# PF3D7_1006600, Phosducin-like protein 3, putative, Plasmodium falciparum

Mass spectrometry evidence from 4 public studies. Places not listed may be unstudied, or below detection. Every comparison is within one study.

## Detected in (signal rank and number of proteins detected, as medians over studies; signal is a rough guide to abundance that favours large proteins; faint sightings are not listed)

asexual blood stage (Plasmodium falciparum with Homo sapiens): #1500 of 5900 (1 study)
cultured cells: #1400 of 3800 (2 studies, 1100 to 1700)
stage V gametocytes: #1300 of 2300 (1 study)
gametocytes: #3100 of 4700 (1 study)

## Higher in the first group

rapamycin-induced RBX1 knockout vs DMSO, harvested at 44 h — asexual blood-stage Plasmodium falciparum 3D7 RBX1-HA DiCre parasites — 1.7× (n=5)